## DNA-directed RNA polymerase II subunit E (POLR2E) in Gallus gallus [F1NHV9]

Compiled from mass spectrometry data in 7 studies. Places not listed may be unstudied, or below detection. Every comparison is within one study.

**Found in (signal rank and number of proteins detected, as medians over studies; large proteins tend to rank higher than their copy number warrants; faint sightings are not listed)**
DT40 cells; #1200 of 5100 (2 studies, 1100 to 1300)
midbrain; #1300 of 5800 (1 study)
chondrogenic micromass culture; #1400 of 5900 (1 study)
brain; #1700 of 6300 (1 study)
bursa of Fabricius (Gallus gallus with Reticuloendotheliosis virus); #2300 of 5600 (1 study)

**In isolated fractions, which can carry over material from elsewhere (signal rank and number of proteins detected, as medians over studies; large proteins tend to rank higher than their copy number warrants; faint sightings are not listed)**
DT40 cells, chromatin; #900 of 4200 (1 study)

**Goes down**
day 15 vs day 1 of chondrogenic culture, in chondrogenic micromass cultures from chicken embryonic limb bud chondroprogenitor cells: 2.2x (n=3)
day 6 vs day 1 of chondrogenic culture, in chondrogenic micromass cultures from chicken embryonic limb bud chondroprogenitor cells: 2.1x (n=3)

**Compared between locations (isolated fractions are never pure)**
migrasomes (collagen) vs cell body, in Gallus gallus embryo cells: 2x lower (n=3)
migrasomes (trypsin) vs cell body, in Gallus gallus embryo cells: 1.9x lower (n=2)